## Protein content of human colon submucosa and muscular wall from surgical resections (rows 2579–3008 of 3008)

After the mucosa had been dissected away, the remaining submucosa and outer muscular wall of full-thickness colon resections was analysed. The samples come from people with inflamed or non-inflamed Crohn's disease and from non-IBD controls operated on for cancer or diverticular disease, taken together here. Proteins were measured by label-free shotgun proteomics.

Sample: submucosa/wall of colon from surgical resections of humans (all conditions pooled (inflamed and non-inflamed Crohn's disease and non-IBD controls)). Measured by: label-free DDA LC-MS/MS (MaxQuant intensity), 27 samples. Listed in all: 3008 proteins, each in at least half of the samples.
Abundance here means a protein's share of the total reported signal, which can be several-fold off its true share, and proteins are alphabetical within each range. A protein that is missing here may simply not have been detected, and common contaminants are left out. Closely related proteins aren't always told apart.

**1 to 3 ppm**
AASDHPPT (L-aminoadipate-semialdehyde dehydrogenase-phosphopantetheinyl transferase); ABLIM1 (Actin-binding LIM protein 1); ABRACL (Costars family protein ABRACL); ACAD8 (Isobutyryl-CoA dehydrogenase, mitochondrial); ACADSB (Short/branched chain specific acyl-CoA dehydrogenase, mitochondrial); ACAP1 (Arf-GAP with coiled-coil, ANK repeat and PH domain-containing protein 1); ACOX1 (Peroxisomal acyl-coenzyme A oxidase 1); ACP2 (Lysosomal acid phosphatase); ACSF2 (Medium-chain acyl-CoA ligase ACSF2, mitochondrial); ACSL3 (Fatty acid CoA ligase Acsl3); ACSL4 (Long-chain-fatty-acid--CoA ligase 4); ACSS1 (Acetyl-coenzyme A synthetase 2-like, mitochondrial); ACSS2 (Acetyl-coenzyme A synthetase, cytoplasmic); ACTR10 (Actin-related protein 10).
ACYP2 (Acylphosphatase-2); ADI1 (Acireductone dioxygenase); ADIPOQ (Adiponectin); ADPRH (ADP-ribosylhydrolase ARH1); AFDN (Afadin); AGFG1 (Arf-GAP domain and FG repeat-containing protein 1); AGPS (Alkyldihydroxyacetonephosphate synthase, peroxisomal); AGR3 (Anterior gradient protein 3); AHSP (Alpha-hemoglobin-stabilizing protein); AKR1C2 (Aldo-keto reductase family 1 member C2); ALDH1L1 (Cytosolic 10-formyltetrahydrofolate dehydrogenase); ALDH1L2 (Mitochondrial 10-formyltetrahydrofolate dehydrogenase); ALDH5A1 (Succinate-semialdehyde dehydrogenase, mitochondrial); ANK3 (Ankyrin-3).
ANKS1A (Ankyrin repeat and SAM domain-containing protein 1A); AP1M1 (AP-1 complex subunit mu-1); APOL3 (Apolipoprotein L3); ARHGAP45 (Rho GTPase-activating protein 45); ARHGEF2 (Rho guanine nucleotide exchange factor 2); ARHGEF6 (Rho guanine nucleotide exchange factor 6); ARHGEF7 (Rho guanine nucleotide exchange factor 7); ASMTL (Probable bifunctional dTTP/UTP pyrophosphatase/methyltransferase protein); ASPSCR1 (Tether containing UBX domain for GLUT4); ATP13A1 (Endoplasmic reticulum transmembrane helix translocase); ATP1A3 (Sodium/potassium-transporting ATPase subunit alpha-3); ATP6V0A1 (V-type proton ATPase 116 kDa subunit a 1); ATP6V0D1 (V-type proton ATPase subunit d 1); ATRN (Attractin).
BCKDHA (2-oxoisovalerate dehydrogenase subunit alpha, mitochondrial); BDH2 (Dehydrogenase/reductase SDR family member 6); BLOC1S5 (Biogenesis of lysosome-related organelles complex 1 subunit 5); BRD4/BRD3 (Bromodomain-containing protein 4); C1orf198 (Uncharacterized protein C1orf198); C4BPB (C4b-binding protein beta chain); CAMK1 (Calcium/calmodulin-dependent protein kinase type 1); CAND2 (Cullin-associated NEDD8-dissociated protein 2); CARM1 (Histone-arginine methyltransferase CARM1); CASQ2 (Calsequestrin-2); CCAR1 (Cell division cycle and apoptosis regulator protein 1); CCDC47 (PAT complex subunit CCDC47); CCDC91 (Coiled-coil domain-containing protein 91); CD55 (Complement decay-accelerating factor).
CDC42BPB (Serine/threonine-protein kinase MRCK beta); CDH1 (Cadherin-1); CDH5 (Cadherin-5); CEND1 (Cell cycle exit and neuronal differentiation protein 1); CEP250 (Centrosome-associated protein CEP250); CERT1 (Ceramide transfer protein); CES2 (Cocaine esterase); CFHR2 (Complement factor H-related protein 2); CHCHD6 (MICOS complex subunit MIC25); CHMP2A (Charged multivesicular body protein 2a); CHMP5 (Charged multivesicular body protein 5); CIAPIN1 (Anamorsin); CILP (Cartilage intermediate layer protein 1); CLCC1 (Chloride channel CLIC-like protein 1).
CLPP (ATP-dependent Clp protease proteolytic subunit, mitochondrial); CNRIP1 (CB1 cannabinoid receptor-interacting protein 1); COL28A1 (Collagen alpha-1(XXVIII) chain); COMMD1 (COMM domain-containing protein 1); COMMD5 (COMM domain-containing protein 5); COMMD6 (COMM domain-containing protein 6); COMMD9 (COMM domain-containing protein 9); COPG2 (Coatomer subunit gamma-2); COPS7A (COP9 signalosome complex subunit 7a); COPS7B (COP9 signalosome complex subunit 7b); COQ3 (Ubiquinone biosynthesis O-methyltransferase, mitochondrial); CPSF7 (Cleavage and polyadenylation specificity factor subunit 7); CSTF2 (Cleavage stimulation factor subunit 2); CTPS2 (CTP synthase 2).
CUL4A (Cullin-4A); CYBA (Cytochrome b-245 light chain); CYFIP2 (Cytoplasmic FMR1-interacting protein 2); CYP27A1 (Sterol 26-hydroxylase, mitochondrial); DAB2 (Disabled homolog 2); DARS2 (Aspartate--tRNA ligase, mitochondrial); DCLK1 (Serine/threonine-protein kinase DCLK1); DDI2 (Protein DDI1 homolog 2); DDX21 (Nucleolar RNA helicase 2); DENND2B (DENN domain-containing protein 2B); DGAT1 (Diacylglycerol O-acyltransferase 1); DGKA (Diacylglycerol kinase alpha); DHRS11 (Dehydrogenase/reductase SDR family member 11); DKC1 (H/ACA ribonucleoprotein complex subunit DKC1).
DNAJC13 (DnaJ homolog subfamily C member 13); DOCK7 (Dedicator of cytokinesis protein 7); DOCK9 (Dedicator of cytokinesis protein 9); DPM1 (Dolichol-phosphate mannosyltransferase subunit 1); DPM3 (Dolichol-phosphate mannosyltransferase subunit 3); DR1 (Protein Dr1); DRG2 (Developmentally-regulated GTP-binding protein 2); DYNC1I1 (Cytoplasmic dynein 1 intermediate chain 1); ECI2 (Enoyl-CoA delta isomerase 2); EDC4 (Enhancer of mRNA-decapping protein 4); EEFSEC (Selenocysteine-specific elongation factor); EGFR (Epidermal growth factor receptor); EHD3 (EH domain-containing protein 3); EIF1AX/EIF1AY (Eukaryotic translation initiation factor 1A, X-chromosomal).
EIF2B1 (Translation initiation factor eIF2B subunit alpha); ELN (Elastin); EMILIN2 (EMILIN-2); EML3 (Echinoderm microtubule-associated protein-like 3); ENG (Endoglin); ENOPH1 (Enolase-phosphatase E1); EPN1 (Epsin-1); ERLIN1 (Erlin-1); EVA1B (Protein eva-1 homolog B); EXOC2 (Exocyst complex component 2); EXOC5 (Exocyst complex component 5); EXOC7 (Exocyst complex component 7); EXOC8 (Exocyst complex component 8); FAHD1 (Oxaloacetate tautomerase FAHD1, mitochondrial).
FAHD2B/FAHD2A (Oxaloacetate tautomerase FAHD2B, mitochondrial); FBL (rRNA 2'-O-methyltransferase fibrillarin); FDXR (NADPH:adrenodoxin oxidoreductase, mitochondrial); FGL2 (Fibroleukin); FKBP15 (FK506-binding protein 15); GABPA (GA-binding protein alpha chain); GAK (Cyclin-G-associated kinase); GAS1 (Growth arrest-specific protein 1); GATD1 (Glutamine amidotransferase-like class 1 domain-containing protein 1); GEMIN5 (Gem-associated protein 5); GIPC3 (PDZ domain-containing protein GIPC3); GLUL (Glutamine synthetase); GNPDA2 (Glucosamine-6-phosphate deaminase 2); GNS (N-acetylglucosamine-6-sulfatase).
GOLGB1 (Golgin subfamily B member 1); GREM1 (Gremlin-1); GRIPAP1 (GRIP1-associated protein 1); GSTA1/GSTA3 (Glutathione S-transferase A1); GSTM4 (Glutathione S-transferase Mu 4); GUK1 (Guanylate kinase); GYS1 (Glycogen [starch] synthase, muscle); HDAC1 (Histone deacetylase 1); HECTD1 (E3 ubiquitin-protein ligase HECTD1); HEXA (Beta-hexosaminidase subunit alpha); HIP1R (Huntingtin-interacting protein 1-related protein); HSD17B8 ((3R)-3-hydroxyacyl-CoA dehydrogenase); HTATSF1 (17S U2 SnRNP complex component HTATSF1); IFIT5 (Interferon-induced protein with tetratricopeptide repeats 5).
IGHD (Immunoglobulin heavy constant delta); IKBIP (Inhibitor of nuclear factor kappa-B kinase-interacting protein); IKZF1 (DNA-binding protein Ikaros); IMPACT (Protein IMPACT); INPP1 (Inositol polyphosphate 1-phosphatase); INPP4A (Inositol polyphosphate-4-phosphatase type I A); INPP4B (Inositol polyphosphate 4-phosphatase type II); INPP5D (Phosphatidylinositol 3,4,5-trisphosphate 5-phosphatase 1); IRF2BP2 (Interferon regulatory factor 2-binding protein 2); ITGA9 (Integrin alpha-9); ITIH5 (Inter-alpha-trypsin inhibitor heavy chain H5); ITPR2 (Inositol 1,4,5-trisphosphate-gated calcium channel ITPR2); KANK3 (KN motif and ankyrin repeat domain-containing protein 3); KCNAB2 (Voltage-gated potassium channel subunit beta-2).
KIF13B (Kinesin-like protein KIF13B); KIF1A (Kinesin-like protein KIF1A); KLHL42 (Kelch-like protein 42); LACTB2 (Endoribonuclease LACTB2); LIPE (Hormone-sensitive lipase); LRBA (Lipopolysaccharide-responsive and beige-like anchor protein); LRRC40 (Leucine-rich repeat-containing protein 40); LRRN4CL (LRRN4 C-terminal-like protein); LSM2 (U6 snRNA-associated Sm-like protein LSm2); LSM4 (U6 snRNA-associated Sm-like protein LSm4); LSM7 (U6 snRNA-associated Sm-like protein LSm7); LTBP1 (Latent-transforming growth factor beta-binding protein 1); LTN1 (E3 ubiquitin-protein ligase listerin); MAGED2 (Melanoma-associated antigen D2).
MAGT1 (Dolichyl-diphosphooligosaccharide--protein glycosyltransferase subunit MAGT1); MAN2B1 (Lysosomal alpha-mannosidase); MAP7D1 (MAP7 domain-containing protein 1); MAPK14 (Mitogen-activated protein kinase 14); MEMO1 (Protein MEMO1); MEP1A (Meprin A subunit alpha); MESD (LRP chaperone MESD); METAP1 (Methionine aminopeptidase 1); MFN2 (Mitofusin-2); MGLL (Monoglyceride lipase); MIA2/CTAGE1 (Melanoma inhibitory activity protein 2); MIX23 (Protein MIX23); MMP2 (72 kDa type IV collagenase); MMP8 (Neutrophil collagenase).
MMRN2 (Multimerin-2); MPZL1 (Myelin protein zero-like protein 1); MRPS27 (Small ribosomal subunit protein mS27); MTA2 (Metastasis-associated protein MTA2); MTMR6 (Phosphatidylinositol-3,5-bisphosphate 3-phosphatase MTMR6); MTMR9 (Myotubularin-related protein 9); MTOR (Serine/threonine-protein kinase mTOR); MTTP (Microsomal triglyceride transfer protein large subunit); MYBBP1A (Myb-binding protein 1A); MYO18A (Unconventional myosin-XVIIIa); MYO1A (Unconventional myosin-Ia); MYO1B (Unconventional myosin-Ib); MYO1F (Unconventional myosin-If); MYO9B (Unconventional myosin-IXb).
NBEA (Neurobeachin); NCAM2 (Neural cell adhesion molecule 2); NCEH1 (Neutral cholesterol ester hydrolase 1); NCF2 (Neutrophil cytosol factor 2); NCF4 (Neutrophil cytosol factor 4); NCK2 (Cytoplasmic protein NCK2); NDUFAB1 (Acyl carrier protein, mitochondrial); NEDD4 (E3 ubiquitin-protein ligase NEDD4); NIF3L1 (NIF3-like protein 1); NME4 (Nucleoside diphosphate kinase, mitochondrial); NMI (N-myc-interactor); NOS1 (Nitric oxide synthase 1); NSMCE3 (Non-structural maintenance of chromosomes element 3 homolog); NSUN2 (RNA cytosine C(5)-methyltransferase NSUN2).
NTM (Neurotrimin); NUBP1 (Cytosolic Fe-S cluster assembly factor NUBP1); NUBP2 (Cytosolic Fe-S cluster assembly factor NUBP2); NUDCD2 (NudC domain-containing protein 2); NUP155 (Nuclear pore complex protein Nup155); NUP214 (Nuclear pore complex protein Nup214); NUP88 (Nuclear pore complex protein Nup88); OAS3 (2'-5'-oligoadenylate synthase 3); OPA3 (Optic atrophy 3 protein); OPLAH (5-oxoprolinase); OSBPL10 (Oxysterol-binding protein-related protein 10); PABPC4 (Polyadenylate-binding protein 4); PAPSS2 (Bifunctional 3'-phosphoadenosine 5'-phosphosulfate synthase 2); PARP4 (Protein mono-ADP-ribosyltransferase PARP4).
PARVB (Beta-parvin); PC (Pyruvate carboxylase, mitochondrial); PCDH7 (Protocadherin-7); PCYT2 (Ethanolamine-phosphate cytidylyltransferase); PDE12 (2',5'-phosphodiesterase 12); PDXDC1 (Pyridoxal-dependent decarboxylase domain-containing protein 1); PDXP (Chronophin); PEX11B (Peroxisomal membrane protein 11B); PF4/PF4V1 (Platelet factor 4); PFAS (Phosphoribosylformylglycinamidine synthase); PFDN4 (Prefoldin subunit 4); PGLYRP1 (Peptidoglycan recognition protein 1); PHF5A (PHD finger-like domain-containing protein 5A); PHLDB2 (Pleckstrin homology-like domain family B member 2).
PHYHD1 (Phytanoyl-CoA dioxygenase domain-containing protein 1); PI4KA (Phosphatidylinositol 4-kinase alpha); PIP5K1C (Phosphatidylinositol 4-phosphate 5-kinase type-1 gamma); PKP2 (Plakophilin-2); PLBD2 (Putative phospholipase B-like 2); PLCB3 (1-phosphatidylinositol 4,5-bisphosphate phosphodiesterase beta-3); PLPP3 (Phospholipid phosphatase 3); PLTP (Phospholipid transfer protein); PLXDC2 (Plexin domain-containing protein 2); PMPCA (Mitochondrial-processing peptidase subunit alpha); PNPT1 (Polyribonucleotide nucleotidyltransferase 1, mitochondrial); POLR2E (DNA-directed RNA polymerases I, II, and III subunit RPABC1); PPID (Peptidyl-prolyl cis-trans isomerase D); PPP1CC (Serine/threonine-protein phosphatase PP1-gamma catalytic subunit).
PRCP (Lysosomal Pro-X carboxypeptidase); PRKAA2 (5'-AMP-activated protein kinase catalytic subunit alpha-2); PRPSAP1 (Phosphoribosyl pyrophosphate synthase-associated protein 1); PSAT1 (Phosphoserine aminotransferase); PSME3 (Proteasome activator complex subunit 3); PSMG1 (Proteasome assembly chaperone 1); PTGDS (Prostaglandin-H2 D-isomerase); PTK2 (Focal adhesion kinase 1); PTK2B (Protein-tyrosine kinase 2-beta); PTPN12 (Tyrosine-protein phosphatase non-receptor type 12); QNG1 (Queuosine 5'-phosphate N-glycosylase/hydrolase); RAB11FIP5 (Rab11 family-interacting protein 5); RAB2B (Ras-related protein Rab-2B); RAB32 (Ras-related protein Rab-32).
RABEP1 (Rab GTPase-binding effector protein 1); RABEP2 (Rab GTPase-binding effector protein 2); RABGEF1 (Rab5 GDP/GTP exchange factor); RASAL3 (RAS protein activator like-3); RBM25 (RNA-binding protein 25); RBPMS2 (RNA-binding protein with multiple splicing 2); RCN3 (Reticulocalbin-3); RHOT1 (Mitochondrial Rho GTPase 1); RIC8A (Chaperone Ric-8A); RIPK1 (Receptor-interacting serine/threonine-protein kinase 1); RPA2 (Replication protein A 32 kDa subunit); RPA3 (Replication protein A 14 kDa subunit); RPL36 (Large ribosomal subunit protein eL36); RPL37A (Large ribosomal subunit protein eL43).
RPS27L (Ribosomal protein eS27-like); RRAGA/RRAGB (Ras-related GTP-binding protein A); RUSF1 (RUS family member 1); SAFB2 (Scaffold attachment factor B2); SCAMP1 (Secretory carrier-associated membrane protein 1); SCLY (Selenocysteine lyase); SCYL1 (N-terminal kinase-like protein); SCYL2 (SCY1-like protein 2); SDC4 (Syndecan-4); SDF2L1 (Stromal cell-derived factor 2-like protein 1); SEC24B (Protein transport protein Sec24B); SEC63 (Translocation protein SEC63 homolog); SERPINA4 (Kallistatin); SETD7 (Histone-lysine N-methyltransferase SETD7).
SF3B6 (Splicing factor 3B subunit 6); SGTB (Small glutamine-rich tetratricopeptide repeat-containing protein beta); SH3KBP1 (SH3 domain-containing kinase-binding protein 1); SI (Sucrase-isomaltase, intestinal); SLC2A3/SLC2A14 (Solute carrier family 2, facilitated glucose transporter member 3); SLC8A2 (Sodium/calcium exchanger 2); SMAP2 (Stromal membrane-associated protein 2); SNX15 (Sorting nexin-15); SNX17 (Sorting nexin-17); SOWAHC (Ankyrin repeat domain-containing protein SOWAHC); SPARC (SPARC); SRPRA (Signal recognition particle receptor subunit alpha); STAM2 (Signal transducing adapter molecule 2); STAU1 (Double-stranded RNA-binding protein Staufen homolog 1).
STK38 (Serine/threonine-protein kinase 38); STUB1 (E3 ubiquitin-protein ligase CHIP); STX17 (Syntaxin-17); SUMF2 (Inactive C-alpha-formylglycine-generating enzyme 2); SYMPK (Symplekin); TAP1 (Antigen peptide transporter 1); TATDN1 (Deoxyribonuclease TATDN1); TBC1D5 (TBC1 domain family member 5); TBCEL (Tubulin-specific chaperone cofactor E-like protein); TBXAS1 (Thromboxane-A synthase); TCERG1 (Transcription elongation regulator 1); THEM6 (Protein THEM6); TIA1 (Cytotoxic granule associated RNA binding protein TIA1); TMED5 (Transmembrane emp24 domain-containing protein 5).
TMEM119 (Transmembrane protein 119); TNFAIP8 (Tumor necrosis factor alpha-induced protein 8); TNS3 (Tensin-3); TOLLIP (Toll-interacting protein); TOMM40 (Mitochondrial import receptor subunit TOM40 homolog); TOP2B (DNA topoisomerase 2-beta); TOR1A (Torsin-1A); TP53I3 (Quinone oxidoreductase PIG3); TRA2B (Transformer-2 protein homolog beta); TRIP12 (E3 ubiquitin-protein ligase TRIP12); TRIR (Telomerase RNA component interacting RNase); TTC38 (Tetratricopeptide repeat protein 38); UBA5 (Ubiquitin-like modifier-activating enzyme 5); UBE2G1 (Ubiquitin-conjugating enzyme E2 G1).
UBE2H (Ubiquitin-conjugating enzyme E2 H); UBE3C (Ubiquitin-protein ligase E3C); USE1 (Vesicle transport protein USE1); VAT1L (Synaptic vesicle membrane protein VAT-1 homolog-like); VPS26C (Vacuolar protein sorting-associated protein 26C); VPS37C (Vacuolar protein sorting-associated protein 37C); VTI1B (Vesicle transport through interaction with t-SNAREs homolog 1B); WASHC4 (WASH complex subunit 4); WDFY1 (WD repeat and FYVE domain-containing protein 1); XRCC1 (DNA repair protein XRCC1); ZC3H4 (Zinc finger CCCH domain-containing protein 4); ZNF428 (Zinc finger protein 428); ZPR1 (Zinc finger protein ZPR1).

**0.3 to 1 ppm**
ABCD3 (ATP-binding cassette sub-family D member 3); ADAM9 (Disintegrin and metalloproteinase domain-containing protein 9); AKR1B10 (Aldo-keto reductase family 1 member B10); ANKRD13A (Ankyrin repeat domain-containing protein 13A); BAIAP2L1 (BAR/IMD domain-containing adapter protein 2-like 1); CCDC43 (Coiled-coil domain-containing protein 43); CGN (Cingulin); CLASP2 (CLIP-associating protein 2); CLIC2 (Chloride intracellular channel protein 2); CNOT1 (CCR4-NOT transcription complex subunit 1).
COLGALT1 (Procollagen galactosyltransferase 1); COMMD8 (COMM domain-containing protein 8); COQ8A (Atypical kinase COQ8A, mitochondrial); CPS1 (Carbamoyl-phosphate synthase [ammonia], mitochondrial); CRABP2 (Cellular retinoic acid-binding protein 2); CRLF3 (Cytokine receptor-like factor 3); DNAJA3 (DnaJ homolog subfamily A member 3, mitochondrial); EXOC6B (Exocyst complex component 6B); F11R (Junctional adhesion molecule A); FAF1 (FAS-associated factor 1).
GAS7 (Growth arrest-specific protein 7); GFRA3 (GDNF family receptor alpha-3); GGPS1 (Geranylgeranyl pyrophosphate synthase); HIKESHI (Protein Hikeshi); HSD11B2 (11-beta-hydroxysteroid dehydrogenase type 2); MFF (Mitochondrial fission factor); MRPL11 (Large ribosomal subunit protein uL11m); MRPL49 (Large ribosomal subunit protein mL49); MRPS22 (Small ribosomal subunit protein mS22); MTFR1L (Mitochondrial fission regulator 1-like).
MTREX (Exosome RNA helicase MTR4); MYO1G (Unconventional myosin-Ig); NCDN (Neurochondrin); NDUFB2 (NADH dehydrogenase [ubiquinone] 1 beta subcomplex subunit 2, mitochondrial); NFU1 (NFU1 iron-sulfur cluster scaffold homolog, mitochondrial); NR2C2AP (Nuclear receptor 2C2-associated protein); NUDT16 (U8 snoRNA-decapping enzyme); OSBPL8 (Oxysterol-binding protein-related protein 8); P4HA1 (Prolyl 4-hydroxylase subunit alpha-1); PBX1/PBX3 (Pre-B-cell leukemia transcription factor 1).
PDE6D (Retinal rod rhodopsin-sensitive cGMP 3',5'-cyclic phosphodiesterase subunit delta); PDP1 ([Pyruvate dehydrogenase [acetyl-transferring]]-phosphatase 1, mitochondrial); PEX14 (Peroxisomal membrane protein PEX14); PHLDA3 (Pleckstrin homology-like domain family A member 3); PLA2G4A (Cytosolic phospholipase A2); PLBD1 (Phospholipase B-like 1); PLCB1 (1-phosphatidylinositol 4,5-bisphosphate phosphodiesterase beta-1); PLSCR1 (Phospholipid scramblase 1); PPP6C (Serine/threonine-protein phosphatase 6 catalytic subunit); PTGR2 (Prostaglandin reductase 2).
RAB27A (Ras-related protein Rab-27A); RBM10 (RNA-binding protein 10); SAA1 (Serum amyloid A-1 protein); SCAF11 (Protein SCAF11); SERPINA5 (Plasma serine protease inhibitor); SKIC8 (Superkiller complex protein 8); SLC39A14 (Metal cation symporter ZIP14); SLC44A1 (Choline transporter-like protein 1); SNX4 (Sorting nexin-4); SORT1 (Sortilin).
SP100 (Nuclear autoantigen Sp-100); SRA1 (Steroid receptor RNA activator 1); SYN2 (Synapsin-2); TBC1D4 (TBC1 domain family member 4); UBAC1 (Ubiquitin-associated domain-containing protein 1); USP39 (Ubiquitin carboxyl-terminal hydrolase 39); WDR77 (Methylosome protein WDR77).